Sus scrofa MARCKS like 1 (MARCKSL1)

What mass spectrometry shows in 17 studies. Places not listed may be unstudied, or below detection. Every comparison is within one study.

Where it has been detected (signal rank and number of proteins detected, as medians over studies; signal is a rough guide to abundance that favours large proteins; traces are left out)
  pancreatic ductal organoids	#660 of 8300 (1 study)
  endometrium	#720 of 5100 (1 study)
  pancreas	#860 of 6500 (2 studies, 310 to 1400)
  stomach pylorus	#710 of 3000 (1 study)
  skeletal muscle	#400 of 780 (1 study)
  stomach fundus	#720 of 2400 (1 study)
  anterior pituitary cells	#1200 of 6400 (1 study)
  lung	#1600 of 4600 (1 study)
  caudate nucleus	#2000 of 5100 (1 study)
  liver	#2200 of 5600 (1 study)
  cerebral cortex	#2100 of 4600 (1 study)
  longissimus dorsi muscle	#2500 of 5100 (1 study)
  peripheral blood mononuclear cells	#2000 of 2800 (1 study)
  lung	#2700 of 4200 (2 studies, 1500 to 4000)

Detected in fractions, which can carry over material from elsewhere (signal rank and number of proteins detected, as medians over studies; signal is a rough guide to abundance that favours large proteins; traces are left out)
  seminal plasma, extracellular vesicles	#350 of 1800 (1 study)

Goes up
  skeletal muscle (tibialis cranialis) of 3.5-month-old pigs | Duchenne muscular dystrophy model (DMD exon 52 deletion) vs wild type | 2× (n=3)

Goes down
  backfat of Ningxiang barrow pigs | 360 days vs 60 days of age | 1.5× (n=3)
  longissimus dorsi muscle of large-body Lijiang pigs | 6 months vs 0 months old, large-body Lijiang pigs | quantified only in large 0 mo (n=3)
  longissimus dorsi muscle of small-body Lijiang pigs | 6 months vs 0 months old, small-body Lijiang pigs | 3.8× (n=3)